# Folylpolyglutamate synthase, mitochondrial (FPGS), Homo sapiens

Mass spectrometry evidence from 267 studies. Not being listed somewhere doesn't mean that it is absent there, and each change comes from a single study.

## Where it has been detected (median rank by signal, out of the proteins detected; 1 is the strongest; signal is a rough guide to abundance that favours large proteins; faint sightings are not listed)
- EGI-1 cells; rank 470 of 5800 (1 study)
- lung microvascular endothelial cells; rank 640 of 4600 (1 study)
- endothelial colony forming cells; rank 1800 of 8300 (1 study)
- LM3 cells; rank 1800 of 5300 (1 study)
- B-ALL cells; rank 1100 of 1800 (1 study)
- cultured breast cell line; rank 2300 of 6900 (1 study)
- SCaBER cells; rank 2100 of 5400 (1 study)
- 1321N1 cells; rank 3000 of 11000 (1 study)
- HL-60 cells; rank 2200 of 5600 (2 studies, 1800 to 2600)
- LNCaP cells; rank 2400 of 6600 (3 studies, 2400 to 3800)
- VM-Cub-1 cells; rank 1600 of 2400 (1 study)
- D283 Med cells; rank 3200 of 9600 (1 study)
- low-grade serous ovarian cancer cells; rank 1900 of 3400 (1 study)
- HUVEC-CS cells; rank 2600 of 5900 (1 study)
- PEO1 cells; rank 2700 of 6300 (1 study)
- OV231 cells; rank 3000 of 7200 (1 study)
- NCI-H1975 cells; rank 3200 of 7900 (1 study)
- HBEC3-KT cells; rank 2500 of 4600 (1 study)
- renal proximal tubular epithelial cells (Homo sapiens with BK polyomavirus); rank 3100 of 7500 (1 study)
- renal proximal tubular epithelial cells; rank 3200 of 7500 (1 study)
- OV81.2 cells; rank 3200 of 7200 (1 study)
- NALM-6 cells; rank 3400 of 8100 (1 study)
- OCI-Ly1 cells; rank 3300 of 7900 (1 study)
- SK-MEL-147 cells; rank 3400 of 8000 (1 study)
- RKO cells; rank 3000 of 5900 (7 studies, 2100 to 3500)
- JeKo-1 cells; rank 2900 of 5500 (1 study)
- OECM-1 cells; rank 3200 of 6700 (1 study)
- KARPAS-45 cells; rank 2300 of 3400 (1 study)
- PC-3 cells; rank 3500 of 7600 (3 studies, 2900 to 4000)
- NCI-H660 cells; rank 3900 of 9500 (1 study)
- SK-OV-3 cells; rank 2800 of 4800 (1 study)
- keratinocytes; rank 2700 of 4300 (3 studies, 2000 to 2900)
- HaCaT cells; rank 3800 of 8400 (3 studies, 3600 to 5900)
- MCF10A cells; rank 3400 of 6500 (2 studies, 3300 to 3400)
- K029A cells; rank 3400 of 6600 (1 study)
- HUVEC; rank 3900 of 8500 (1 study)
- brain endothelial cells; rank 3900 of 8500 (1 study)
- N/TERT keratinocytes; rank 2900 of 4700 (1 study)
- HCCLM3 cells; rank 3200 of 5800 (1 study)
- blastocyst; rank 3200 of 5800 (1 study)
- H4 cells; rank 3100 of 5100 (1 study)
- lymphoma cell lines; rank 4100 of 9100 (1 study)
- aortic endothelial cells; rank 4000 of 8600 (1 study)
- lung endothelial cells; rank 4000 of 8500 (1 study)
- HAP1 cells; rank 3800 of 7600 (5 studies, 2400 to 4900)
- neural progenitor cells; rank 3700 of 7500 (2 studies, 2700 to 4800)
- OVCAR-3 cells; rank 4000 of 8700 (2 studies, 3200 to 4800)
- urothelial cells (Homo sapiens with BK polyomavirus); rank 3800 of 7500 (1 study)
- CD4+ T cells; rank 3800 of 7700 (1 study)
- T-REx-293 cells; rank 4100 of 8900 (1 study)
- kidney endothelial cells; rank 4000 of 8500 (1 study)
- KBM-7 cells; rank 3800 of 7500 (1 study)
- GSC456 glioblastoma stem cells; rank 3700 of 7000 (1 study)
- liver; rank 3600 of 6600 (2 studies, 3200 to 4000)
- SaOS-2 cells; rank 3700 of 7000 (1 study)
- MDA-MB-231-LM2 cells; rank 3300 of 5600 (1 study)
- MM.1S cells; rank 3800 of 6900 (4 studies, 2000 to 4500)
- MCF7 and T47D cells; rank 3900 of 7400 (1 study)
- OCI-AML3 cells; rank 3000 of 4300 (1 study)
- kidney tubular epithelial cells; rank 4400 of 9200 (1 study)
- RS4;11 cells; rank 3500 of 5800 (1 study)
- BLM cells; rank 4000 of 7700 (1 study)
- HFFF-TERT fibroblasts (Homo sapiens with Human betaherpesvirus 5); rank 4000 of 7800 (1 study)
- urothelial cells; rank 4000 of 7500 (1 study)
- prostate cancer organoids; rank 3900 of 7100 (1 study)
- 1BR3-hTERT cells; rank 4000 of 7400 (1 study)
- Jurkat cells; rank 4000 of 7500 (8 studies, middle half 3800 to 4300)
- iPSC-derived neurons; rank 4100 of 7500 (2 studies, 3700 to 4400)
- HEK293T cells; rank 4200 of 8000 (8 studies, middle half 3700 to 4900)
- embryoid bodies; rank 4000 of 7200 (1 study)
- MDA-MB-231 cells; rank 4000 of 7100 (8 studies, middle half 3600 to 4800)
- RPMI-8226 cells; rank 3800 of 6200 (2 studies, 3200 to 4300)
- Flp-In 293 cells; rank 4200 of 7700 (1 study)
- ES-2 cells; rank 3300 of 4800 (1 study)
- foreskin fibroblasts; rank 4100 of 7200 (1 study)
- induced pluripotent stem cells; rank 4300 of 7900 (9 studies, middle half 4000 to 4600)
- bronchial epithelial cells (Homo sapiens with Severe acute respiratory syndrome-related coronavirus); rank 3600 of 5400 (1 study)
- blood outgrowth endothelial cells; rank 4400 of 8300 (1 study)
- SK-BR-3 cells; rank 3600 of 5600 (1 study)
- hepatocytes; rank 3500 of 5100 (1 study)
- mesenchymal stem cells; rank 4000 of 6900 (2 studies, 3600 to 4500)
- cardiac endothelial cells; rank 4500 of 8400 (1 study)
- MDA-MB-468 cells; rank 4000 of 6700 (3 studies, 3300 to 4600)
- A-498 cells; rank 4200 of 7400 (1 study)
- bronchial epithelial cells; rank 3600 of 5500 (1 study)
- iPSC-derived cardiomyocytes; rank 5100 of 11000 (1 study)
- HPAC cells; rank 3800 of 6100 (1 study)
- HaCaT cells (Homo sapiens with Human alphaherpesvirus 1); rank 4000 of 6600 (1 study)
- SEM cells; rank 4400 of 8100 (1 study)
- jejunal enteroids; rank 4100 of 6700 (1 study)
- HCT116 cells; rank 4500 of 8100 (8 studies, middle half 4000 to 4600)
- monocyte-derived macrophages; rank 4000 of 6300 (2 studies, 3800 to 4100)
- pluripotent stem cells; rank 3800 of 5600 (1 study)
- colon cancer cells; rank 3900 of 6100 (1 study)
- H1299 cells; rank 4400 of 7500 (2 studies, 4200 to 4500)
- HMy2.C1R cells; rank 4400 of 7700 (1 study)
- glioma stem cells; rank 4600 of 8500 (2 studies, 3300 to 6000)
- liver spheroids; rank 3900 of 5900 (1 study)
- bronchial epithelial cells (Homo sapiens with Severe acute respiratory syndrome coronavirus 2); rank 3700 of 5400 (1 study)
- K562 cells; rank 4400 of 7500 (11 studies, middle half 3800 to 4700)
- liver endothelial cells; rank 4700 of 8400 (1 study)
- pancreatic cancer cells; rank 4300 of 7000 (2 studies, 3300 to 5200)
- LS1034 cells; rank 4500 of 7900 (1 study)
- QBI-293 cells; rank 4200 of 7000 (1 study)
- T47D cells; rank 3800 of 5600 (1 study)
- Ramos cells; rank 4200 of 6700 (2 studies, 3800 to 4500)
- BE(2)-C cells; rank 4400 of 7400 (1 study)
- NCI-H292 cells; rank 4000 of 6000 (1 study)
- KM12SM cells; rank 4200 of 6700 (1 study)
- articular chondrocytes; rank 4400 of 7200 (1 study)
- MV4-11 cells; rank 4400 of 7400 (3 studies, 3900 to 4600)
- PANC-1 cells; rank 4700 of 8200 (2 studies, 4000 to 5400)
- DLD-1 cells; rank 5000 of 9300 (2 studies, 4600 to 5500)
- U937 cells; rank 4500 of 7300 (1 study)
- umbilical vein endothelial cells; rank 4200 of 6500 (1 study)
- SW480 cells; rank 4700 of 8200 (4 studies, 3600 to 5200)
- SNU-423 cells; rank 4300 of 6600 (1 study)
- MIA PaCa-2 cells; rank 4300 of 6500 (4 studies, 3300 to 4600)
- SNU-C5 cells (Homo sapiens with Escherichia coli); rank 5000 of 9100 (1 study)
- MCF7 cells; rank 4700 of 7800 (7 studies, 1700 to 5400)
- prostate cancer cells; rank 5200 of 9600 (1 study)
- LPS141 cells; rank 4800 of 8200 (1 study)
- SNU-C5 cells; rank 4800 of 8000 (1 study)
- iPSC-derived macrophages; rank 5100 of 9100 (1 study)
- HT-29 cells; rank 4900 of 8300 (4 studies, 4300 to 5600)
- VL-17A cells; rank 4200 of 6100 (1 study)
- SKOV3-IP1 cells; rank 4300 of 6300 (1 study)
- HEK293 cells; rank 4800 of 7700 (9 studies, middle half 4300 to 5000)
- lentoid bodies; rank 5100 of 8700 (1 study)
- SW620 cells; rank 4700 of 7300 (2 studies, 4600 to 4800)
- fibroblasts (Homo sapiens with Murine respirovirus); rank 4700 of 7300 (1 study)
- EBC-1 cells; rank 4600 of 7100 (1 study)
- MEG-01 cells; rank 4700 of 7400 (1 study)
- SK-MEL-2 cells; rank 4900 of 8000 (1 study)
- CD34+ hematopoietic stem/progenitor cells; rank 4600 of 7000 (1 study)
- U2OS cells; rank 4900 of 8000 (3 studies, 3100 to 5100)
- NCI-H2030 cells; rank 4900 of 7900 (1 study)
- fibroblasts; rank 4700 of 7300 (1 study)
- A431 cells; rank 4900 of 8000 (2 studies, 4900 to 5000)
- HMC3 cells; rank 5000 of 8100 (2 studies, 4900 to 5100)
- HepG2 cells; rank 5000 of 8200 (3 studies, 4100 to 6600)
- Ewing sarcoma cells; rank 4800 of 7300 (1 study)
- hTERT RPE-1 cells; rank 5000 of 7800 (2 studies, 4900 to 5000)
- A375 cells; rank 5000 of 8000 (3 studies, 3600 to 5400)
- NB1 cells; rank 5100 of 8300 (2 studies, 4500 to 5800)
- MD55A3 cells; rank 4900 of 7700 (1 study)
- KYSE-270 cells; rank 5100 of 8300 (1 study)
- THP-1 macrophages; rank 4800 of 7100 (1 study)
- cholangiocytes; rank 4900 of 7500 (1 study)
- RC-K8 cells; rank 5100 of 7800 (1 study)
- bone marrow mesenchymal stem cells; rank 4900 of 7100 (1 study)
- SU.86.86 cells; rank 5200 of 7900 (1 study)
- giant cell tumor of bone cells; rank 4900 of 7000 (1 study)
- PSN1 cells; rank 5500 of 8900 (1 study)
- LM2 cells; rank 4900 of 7100 (1 study)
- SUM159PT cells; rank 5000 of 7200 (1 study)
- SH-SY5Y cells; rank 5400 of 8400 (3 studies, 5200 to 5800)
- HEK293 Flp-In cells; rank 5500 of 8400 (1 study)
- embryonic stem cells; rank 5300 of 7900 (2 studies, 4600 to 5900)
- cultured cancer cells; rank 5400 of 8300 (1 study)
- OPM-2 cells; rank 5400 of 8100 (1 study)
- trophectoderm-like cells; rank 5600 of 8600 (1 study)
- U-87 MG cells; rank 5300 of 7900 (2 studies, 4800 to 5900)
- valve interstitial cells; rank 5200 of 7600 (1 study)
- glioblastoma cells; rank 5600 of 8700 (2 studies, 4400 to 6800)
- induced neurons; rank 5400 of 8000 (2 studies, 4300 to 6600)
- HT-1080 cells; rank 5600 of 8500 (2 studies, 5100 to 6100)
- pancreatic tumor; rank 5300 of 7600 (1 study)
- COR-L24 cells; rank 5600 of 8500 (1 study)
- Flp-In T-REx 293 cells; rank 5600 of 8300 (1 study)
- Huh7 cells; rank 6400 of 10000 (2 studies, 6100 to 6700)
- MAST109 cells; rank 6000 of 8700 (1 study)
- colorectal tumor; rank 6500 of 10000 (1 study)
- LS180 cells; rank 6900 of 11000 (1 study)
- SK-MEL-28 cells; rank 7000 of 11000 (1 study)

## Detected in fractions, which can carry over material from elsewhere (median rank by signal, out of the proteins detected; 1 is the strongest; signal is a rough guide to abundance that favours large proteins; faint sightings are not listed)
- BLaER1 cells, chromatin; rank 730 of 4800 (1 study)
- K562 cells, mitochondria; rank 690 of 3100 (1 study)
- SHEP21N cells, membranes; rank 700 of 3200 (1 study)
- RS4;11 cells, cell surface; rank 760 of 2600 (1 study)

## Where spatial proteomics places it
- mitochondrion; Flp-In 293 cells, HEK293 cells
- cytosol; SGBS preadipocytes

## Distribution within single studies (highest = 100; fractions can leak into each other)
- HCC1954 cells 100, HCC1937 cells 86, HCC1187 cells 71, SK-BR-3 cells 69, down to BT-549 cells 47
- KOPN-8 cells cell surface 100, BEL-1 cells cell surface 81, RS4;11 cells cell surface 45, REH cells cell surface 30, down to TOM-1 cells cell surface 13
- 697 cells 100, 380 cells 100, MHH-CALL-3 cells 93, Kasumi-10 cells 90, down to DND-41 cells 28
- NCI-H1975 cells 100, SK-MEL-147 cells 84, Jurkat cells 63, BLM cells 59, down to NCI-H2030 cells 35
- fractions of MDA-MB-231 cells: motile vesicles 100, blebbisomes 49, large extracellular vesicles 36, small extracellular vesicles 16

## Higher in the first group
- human HFFF-TERT fibroblasts; MG132 (from 2 h after infection) vs no MG132, in vaccinia virus infection at 12 h: 1.3-fold (n=3)
- human induced pluripotent stem cells 201B7 vs human dermal fibroblasts HDF1388 in culture; iPSC 201B7 vs parental dermal fibroblasts: 1.9-fold (n=3)
- human induced pluripotent stem cells differentiated into keratinocytes in culture; passage 0 vs day 17 of differentiation: 1.6-fold (n=5)
- human iPSC-derived macrophages (KOLF2 line) differentiated in culture; LPS (24 h) vs unstimulated: 1.7-fold (n=3)
- human K029A melanoma cells; pitavastatin plus GGPP vs pitavastatin alone, in BRAF-inhibitor resistant cells: 1.4-fold (n=3)
- human K562 chronic myeloid leukemia cells and their imatinib-resistant derivative ImR; imatinib-resistant ImR vs parental K562, both drug-free: 1.6-fold (n=4)
- human SK-N-BE2 neuroblastoma cells expressing Cas9; MPP8 knockout vs non-targeting control: 1.5-fold (n=3)
- human UM-Chor1 chordoma cells expressing Cas9; TBXT-inhibiting DARPin D4 vs control DARPin E3_5, both with non-targeting sgRNA: 1.7-fold (n=3)
- human VCaP prostate cancer cells after 2 days in hormone-deprived medium; 1 nM R1881 for 28 h vs DMSO: 2.9-fold (n=3)

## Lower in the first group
- human 1BR3-hTERT immortalized fibroblasts; 6 Gy irradiation (48 h) vs untreated, in PBRM1 knockout cells: 1.3-fold (n=2)
- human 22Rv1 prostate cancer cells vs human RWPE-1 benign prostate epithelial cells; 22Rv1 prostate cancer cells vs benign RWPE-1 cells, both in MEM: 2.3-fold (n=3)
- human A375 melanoma cells; vemurafenib (24 h) vs untreated: 1.5-fold (n=3)
- human A431 epidermoid carcinoma cells; gefitinib (48 h) vs untreated, both with control siRNA: 1.4-fold (n=3)
- chromatin fraction of human BLaER1 cells; 24 h after induction vs uninduced, both DMSO vehicle: 3.8-fold (n=3)
- human Calu-3 cells; SARS-CoV-2 infection (24 h) vs mock: 1.4-fold (n=3)
- 10-week cortical organoids differentiated from human induced pluripotent stem cells vs human induced pluripotent stem cells (UCLiOO017-A-1 line); cortical organoids (IDMA medium) vs undifferentiated iPSCs: quantified only in iPSC (n=3)
- cultured human cells (FamC set); Torin vs DMSO: 1.6-fold (n=4)
- cultured human cells; FBL knockdown vs scrambled control, 48 h: 1.3-fold (n=3)
- cultured human cells; FBL knockdown vs scrambled control, 96 h: 1.3-fold (n=3)
- human neural stem cells differentiated in culture for 14 days vs human neural stem cells in culture; 14 days of differentiation (PBS) vs undifferentiated: 2.2-fold (n=3)
- embryoid bodies differentiated from human HS980 embryonic stem cells vs human HS980 embryonic stem cells; embryoid body differentiation vs undifferentiated stem cells: 1.3-fold (n=3)
- patient-derived GNS166 glioma stem cells cultured as adherent neural stem cell cultures; 5 µM FRB44 vs untreated: 2.8-fold (n=4)
- patient-derived GNS166 glioma stem cells cultured as adherent neural stem cell cultures; 5 µM FRB56 vs untreated: 2.7-fold (n=4)
- human HCT116 cells with auxin-inducible degron-tagged UPF1; auxin-induced UPF1 depletion (24 h) vs DMSO: 1.7-fold (n=4)
- mitochondria isolated from human HEK293 cells; MG132 vs untreated, in wild type: 1.8-fold (n=3)
- human HEK293 cells; BI03058451 (1 µM, 24 h) vs DMSO: 1.5-fold (n=3)
- human HEK293 cells; cycloheximide (100 µg/ml, 24 h) vs DMSO: 1.5-fold (n=3)
- human HEK293 cells; CC-885 (1 µM, 24 h) vs DMSO: 1.5-fold (n=3)
- human HEK cells with inducible His-tagged SPG7; doxycycline-induced SPG7 E409Q vs uninduced (DMSO): 2-fold (n=5)
- human HEK293T cells; chronic heat stress 39 °C for 4 days vs 37 °C, wild type: 1.5-fold (n=3)
- human HEK293T cells; chronic heat stress 39 °C for 1 day vs 37 °C, Hsp90α knockout: 2.6-fold (n=3)
- human HEK293T cells; chronic heat stress 39 °C for 4 days vs 37 °C, Hsp90α knockout: 2.3-fold (n=3)
- human HEK293T cells; chronic heat stress 39 °C for 1 day vs 37 °C, Hsp90β knockout: 2.7-fold (n=3)
- human HEK293T cells; chronic heat stress 39 °C for 4 days vs 37 °C, Hsp90β knockout: 2.4-fold (n=3)
- human HEK293T cells; FOXRED1 knockout vs wild type: 1.8-fold (n=3)
- CD34-positive hematopoietic stem cells from mobilized peripheral blood of healthy donors, expanded in vitro; 14 days on 2D polystyrene vs day 0: 2.6-fold (n=4)
- CD34-positive hematopoietic stem cells from mobilized peripheral blood of healthy donors, expanded in vitro; 14 days on 3D PDMS scaffolds vs day 0: 2.9-fold (n=4)
- human HL-60 acute myeloid leukemia cells; venetoclax-azacitidine resistant subline vs parental: 1.5-fold (n=4)
- human HMC3 microglial cells; Torin2 (24 h) vs DMSO: 1.7-fold (n=3)
- human HT29 colorectal cancer cells; PHD2 and GSTP1 double knockout vs control: 2.3-fold (n=3)
- proliferative early-passage human IMR90 lung fibroblasts; DMAG-17 (3 days) vs untreated: 2.5-fold (n=3)
- induced hepatocytes differentiated from human iPSCs in culture vs human induced pluripotent stem cells; induced hepatocytes vs iPSCs, both control: 2.2-fold (n=5)
- H9 human embryonic stem cells differentiating into induced neurons by NGN2 induction; day 4 vs day 0 of neuronal differentiation: 1.3-fold (n=2)
- H9 human embryonic stem cells differentiating into induced neurons by NGN2 induction; day 10 vs day 0 of neuronal differentiation: 1.5-fold (n=2)
- H9 human embryonic stem cells differentiating into induced neurons by NGN2 induction; day 12 vs day 0 of neuronal differentiation: 1.8-fold (n=2)
- human iPSC-derived cells carrying doxycycline-inducible NGN2, cultured feeder-free; day 7 of neuronal induction vs undifferentiated iPSCs: 4-fold (n=3)
- human iPSC-derived cells carrying doxycycline-inducible NGN2, cultured feeder-free; day 14 of neuronal induction vs undifferentiated iPSCs: 2.4-fold (n=3)
- human induced pluripotent stem cells differentiated into keratinocytes in culture; day 17 of differentiation vs day 0: 2.6-fold (n=5)
- human KOLF2.1J iPSCs differentiated into neurons in culture; day 7 of neuronal differentiation vs undifferentiated iPSCs: 2.1-fold (n=5)
- human Ff-I01 iPSCs differentiated into hepatocyte-like cells in 2D culture; day 4 of differentiation vs day 0 iPSCs: 1.5-fold (n=2)
- human Ff-I01 iPSCs differentiated into hepatocyte-like cells in 2D culture; day 7 of differentiation vs day 0 iPSCs: 1.6-fold (n=3)
- human Ff-I01 iPSCs differentiated into hepatocyte-like cells in 2D culture; day 9 of differentiation vs day 0 iPSCs: 1.6-fold (n=3)
- human jejunal enteroids derived from adult stem cells; apical-out suspension culture vs Matrigel culture, both in differentiation medium for 6 days: quantified only in Matrigel enteroids (n=4)
- human JeKo-1 mantle cell lymphoma cells with CRISPR activation; CTL019 CAR-T cells (3 days) vs no CAR-T cells, non-targeting control: 1.9-fold (n=3)
- human K029A melanoma cells; pitavastatin (24 h) vs DMSO, in BRAF-inhibitor resistant cells: 1.5-fold (n=3)
- NP-40-soluble proteins of human K562 cells; heat shock (0 h recovery) vs mock shock: 1.3-fold (n=3)
- NP-40-soluble proteins of human K562 cells; heat shock (1 h recovery) vs mock shock: 1.4-fold (n=3)
- human LNCaP cells; compound T (48 h) vs DMSO: 2.5-fold (n=3)
- human MCF7 breast cancer cells; long-term estrogen-deprived (LTED) cells in their own estrogen-free medium vs parental cells in normal medium: 1.9-fold (n=3)
- human MCF7 breast cancer cells; long-term estrogen deprivation vs parental regular medium: 1.7-fold (n=3)
- human MDA-MB-231 triple-negative breast cancer cells; radioresistant vs parental (radiosensitive): 3.4-fold (n=3)
- human MM.1S multiple myeloma cells; E14 (1 µM, 18 h) vs DMSO: 2.3-fold (n=4)
- human NCI-H1944 lung adenocarcinoma cells; IFN-γ (48 h) vs no IFN-γ, both with negative control siRNA: 1.8-fold (n=3)
- human NCI-H1944 lung adenocarcinoma cells; IFN-γ (48 h) vs no IFN-γ, both with PTP4A1 siRNA: 1.7-fold (n=3)
- human NCI-H660 cells; compound T (48 h) vs DMSO: 1.7-fold (n=3)
- human PANC-1 pancreatic cancer cells; RMC-7977 (168 h) vs DMSO: 1.8-fold (n=3)
- pancreatic cells differentiated in vitro from human embryonic stem cell line HUES8; day 59 duct-like organoids vs day 13 pancreatic progenitors: 1.4-fold (n=3)
- human PaTu-8902 pancreatic cancer cells; 5 uM brequinar (24 h) vs DMSO: 1.6-fold (n=3)
- human PC3 cells; compound T (48 h) vs DMSO: 4.4-fold (n=3)
- human PSN1 pancreatic cancer cells; JNJ-64619178 plus indisulam (96 h) vs DMSO: 1.9-fold (n=8)
- human ReNcell neural stem cells differentiated into neurons; day 3 vs day 0 of neuronal induction, 2D culture: 1.7-fold (n=2)
- human ReNcell neural stem cells differentiated into neurons; day 8 vs day 0 of neuronal induction, 2D culture: 1.7-fold (n=2)
- human ReNcell neural stem cells differentiated into neurons; day 18 vs day 0 of neuronal induction, 2D culture: 1.4-fold (n=2)
- in vitro differentiated human SGBS adipocytes; 10 µM TBBPA vs DMSO (4 days): 1.6-fold (n=4)
- in vitro differentiated human SGBS adipocytes; 10 µM TBBPA vs DMSO (8 days): 4.3-fold (n=4)
- in vitro differentiated human SGBS adipocytes; 10 µM TCBPA vs DMSO (8 days): 1.8-fold (n=4)
- human SKOV3-IP1 ovarian cancer cells; 500 nM decitabine vs untreated: 3.1-fold (n=3)
- human pluripotent stem cells differentiating into cerebral organoids; 8 days vs 0 min of differentiation: 1.3-fold (n=4)
- human SW1222 colorectal cancer cells; hypoxia vs normoxia, both at pH 6.4: 1.7-fold (n=3)
- human SW1222 colorectal cancer cells; acidic pH 6.4 vs pH 7.4, both in hypoxia: 1.6-fold (n=3)
- human SW620 colorectal cancer cells; oxaliplatin vs untreated, both with OGT knockdown: quantified only in siOGT (n=3)
- human SW620 colorectal adenocarcinoma cells; Pladienolide B (1.5 nM, 48 h) vs untreated: 1.4-fold (n=3)
- in vitro stimulated primary human T cells; chronic vs acute stimulation at day 6: 1.6-fold (n=3)
- PMA-differentiated human THP-1 macrophages; MVA infection (12 h) vs mock-infected (12 h): 1.7-fold (n=2)
- PMA-differentiated human THP-1 macrophages; MVA infection with cytosine arabinoside (12 h) vs mock-infected (12 h): 1.6-fold (n=2)
- human U1 promonocytic cells latently infected with HIV-1; DON plus prostratin vs untreated: 1.4-fold (n=3)
- human U251 glioblastoma cells; 10 µM L41 (72 h) vs untreated: 2.3-fold (n=3)
- human U2OS cells; EL133 vs DMSO: 1.9-fold (n=4)

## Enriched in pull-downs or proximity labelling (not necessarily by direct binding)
- anti-FLAG pull-downs from human HaCaT keratinocytes expressing FLAG-tagged dengue virus envelope protein; wild-type envelope pull-down vs control pull-down: quantified only in HaCaT WT E (n=3)
- anti-FLAG pull-downs from human HaCaT keratinocytes expressing FLAG-tagged dengue virus envelope protein; E273T envelope pull-down vs control pull-down: quantified only in HaCaT E273T (n=3)
- Af1521 macrodomain pull-downs from human HEK293T cells expressing YFP-PARP14 vs empty control-bead pull-downs from human HEK293T cells expressing YFP-PARP14; Af1521 beads vs empty beads, with macrodomain 1 mutant PARP14 expressed: 2.3-fold (n=5, technical repeats)
- anti-FLAG pull-downs from mitochondria of human HEK293T cells; TOMM22-FLAG pull-down vs empty vector pull-down: 2.9-fold (n=4)
- anti-FLAG pull-downs from human HEK293T cells; NUDT5-3xFlag pull-down vs untagged control pull-down: 2.4-fold (n=3, technical repeats)
- anti-FLAG pull-downs from human HEK293T cells; NUDT5 Y74F-3xFlag pull-down vs untagged control pull-down: 2.5-fold (n=3, technical repeats)
- anti-FLAG pull-downs from human Huh7 cells expressing FLAG-tagged dengue virus envelope protein; wild-type envelope pull-down vs control pull-down: quantified only in Huh7 WT E (n=3)
- RNA-binding protein pull-downs from human Jurkat T cells co-incubated with EVs from RBE cells; EV RNA-tagged pull-down vs control, 1 h co-incubation: 2.2-fold (n=3)

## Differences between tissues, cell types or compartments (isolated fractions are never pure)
- Homo sapiens; liver sinusoidal endothelial cells vs hepatocytes: quantified only in Hepatocytes (n=3)
- extracellular vesicles from human MDA-MB-231 breast cancer cells; MoVes vs small EVs: 6.3-fold higher (n=3)
- Homo sapiens; RKO cells vs iPSCs: 1.7-fold higher (n=3)